== Homo sapiens EVI2A Protein EVI2A ==

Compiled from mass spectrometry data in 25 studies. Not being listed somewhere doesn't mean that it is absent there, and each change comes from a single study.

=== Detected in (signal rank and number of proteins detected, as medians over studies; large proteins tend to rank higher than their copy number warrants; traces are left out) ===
AMO-1 cells: no. 1500 of 5300 (1 study)
LM2 cells: no. 3400 of 7400 (1 study)
MM.1S cells: no. 3800 of 6800 (5 studies, 720 to 4900)
MDA-MB-231 cells: no. 4700 of 7700 (1 study)
1BR3-hTERT cells: no. 5000 of 7400 (1 study)
CD4+ T cells: no. 5200 of 7700 (1 study)
prefrontal cortex: no. 5500 of 8500 (1 study)
NCI-H929 cells: no. 5600 of 8500 (1 study)

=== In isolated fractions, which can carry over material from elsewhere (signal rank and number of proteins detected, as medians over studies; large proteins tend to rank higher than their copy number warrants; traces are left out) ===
MM.1S cells, cell surface: no. 52 of 2900 (1 study)
AMO-1 cells, cell surface: no. 280 of 3400 (1 study)
plasma cells, cell surface: no. 340 of 3500 (1 study)
SEM cells, cell surface: no. 370 of 2400 (1 study)
myeloma plasma cells, cell surface: no. 440 of 2000 (1 study)
RPMI 8226 cells, cell surface: no. 700 of 3400 (1 study)

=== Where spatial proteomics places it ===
plasma membrane: THP-1 cells

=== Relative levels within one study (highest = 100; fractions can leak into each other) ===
SEM cells cell surface 100, TOM-1 cells cell surface 18, BV-173 cells cell surface 18, SUP-B15 cells cell surface 9, down to EBV B lymphoblastoid cells cell surface 4
fractions of MDA-MB-231 cells: small extracellular vesicles 100, large extracellular vesicles 49, blebbisomes 41, motile vesicles 30

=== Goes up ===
EBV infection (2 days) vs uninfected, in primary B cells isolated from human peripheral blood and cultured: 1.6x (n=3)
wild-type COX4I1 cDNA vs empty vector, in mitochondria isolated from COX4I1-knockout human MOLM-13 leukemia cells: 1.3x (n=3)
chloroquine vs untreated, in small extracellular vesicles from human triple-negative breast cancer cells: 1.5x (n=3)

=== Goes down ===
EBV infection (4 days) vs uninfected, in primary B cells isolated from human peripheral blood and cultured: 1.4x (n=3)
EBV infection (7 days) vs uninfected, in primary B cells isolated from human peripheral blood and cultured: 1.6x (n=3)
EBV infection (14 days) vs uninfected, in primary B cells isolated from human peripheral blood and cultured: 1.8x (n=3)
EBV infection (28 days) vs uninfected, in primary B cells isolated from human peripheral blood and cultured: 1.6x (n=3)
erdafitinib-resistant vs parental, in human JMSU1 bladder cancer cells: 3.4x (n=3)
palbociclib (7 days) vs DMSO, in serum-containing medium, in human MDA-MB-231 breast cancer cells: 5.1x (n=2)
palbociclib (7 days) vs DMSO, serum-free medium for the last 24 h, in human MDA-MB-231 breast cancer cells: 3.9x (n=3)
WEHI-092 (10 µM, 24 h) vs DMSO, in human MDA-MB-231 breast cancer cells: 1.7x (n=4)
100 nM crenolanib vs DMSO control, in extracellular vesicles secreted by human MOLM-14 acute myeloid leukemia cells: 1.7x (n=3)
10 nM crenolanib plus 50 nM HPI-1 vs DMSO control, in extracellular vesicles secreted by human MOLM-14 acute myeloid leukemia cells: 1.6x (n=3)
KANSL2 overexpression vs empty-vector control, in human NCI-H929 multiple myeloma cells: 1.3x (n=4)
MVA infection (12 h) vs mock-infected (12 h), in PMA-differentiated human THP-1 macrophages: 1.5x (n=2)
MVA infection with cytosine arabinoside (12 h) vs mock-infected (12 h), in PMA-differentiated human THP-1 macrophages: 1.5x (n=2)
heat-inactivated MVA (12 h) vs mock-infected (12 h), in PMA-differentiated human THP-1 macrophages: 1.8x (n=2)

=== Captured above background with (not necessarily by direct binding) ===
anti-PD-L1 proximity biotinylation pull-down vs IgG1 isotype control, in streptavidin pull-downs of surface proximity-biotinylated proteins from human BLM melanoma cells: 4.6x (n=3)

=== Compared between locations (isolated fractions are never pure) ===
isolated cerebral vessels vs bulk cortical tissue, in cortical brain tissue of healthy adult humans: quantified only in Bulk tissue (n=4)
MoVes vs small EVs, in extracellular vesicles from human MDA-MB-231 breast cancer cells: 3.2x lower (n=3)

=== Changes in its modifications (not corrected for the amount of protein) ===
T216 phosphorylation (P22794): 10% serum (10 min) vs untreated, in human ML-1 cells: 2.1x lower (n=4)